# Cupriavidus metallidurans Rmet_5578 PepSY domain-containing protein

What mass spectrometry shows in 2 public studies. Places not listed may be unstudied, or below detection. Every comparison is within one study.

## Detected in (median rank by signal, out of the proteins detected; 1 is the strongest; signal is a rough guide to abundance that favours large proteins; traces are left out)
• cultured cells | rank 1100 of 1900 (2 studies, 960 to 1300)

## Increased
• copper (5 days) vs untreated [Cupriavidus metallidurans CH34 cells in mineral water]: 11-fold (n=3)
• copper ions (4 days) vs untreated [Cupriavidus metallidurans CH34 cells in mineral water]: 6.8-fold (n=3)